## SPAC1039.02 Uncharacterized protein C1039.02, Schizosaccharomyces pombe [Q9US39]

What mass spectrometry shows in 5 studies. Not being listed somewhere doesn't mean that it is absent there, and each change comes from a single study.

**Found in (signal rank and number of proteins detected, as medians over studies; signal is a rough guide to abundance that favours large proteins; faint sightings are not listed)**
- cultured cells  #360 of 2400 (2 studies, 91 to 630)

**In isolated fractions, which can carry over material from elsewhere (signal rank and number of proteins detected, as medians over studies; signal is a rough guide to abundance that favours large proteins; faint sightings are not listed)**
- cultured cells, culture medium  #6 of 2800 (1 study)

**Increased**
- Schizosaccharomyces pombe whole-cell lysates | phosphate-free medium for 4 h vs before starvation | 3.2x
- Schizosaccharomyces pombe whole-cell lysates | phosphate-free medium for 8 h vs before starvation | 5.1x
- Schizosaccharomyces pombe whole-cell lysates | phosphate-free medium for 12 h vs before starvation | 6.7x
- Schizosaccharomyces pombe whole-cell lysates | phosphate-free medium for 24 h vs before starvation | 7.9x
- culture medium of Schizosaccharomyces pombe cells grown in defined synthetic medium for 12 h | phosphate starvation for 12 h vs phosphate-replete medium | 5.7x (n=3)

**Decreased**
- fission yeast p41-nmt1:slp1 cells grown in EMM | thiamine (6 h, slp1 repression) vs 0 h | 1.6x (n=4)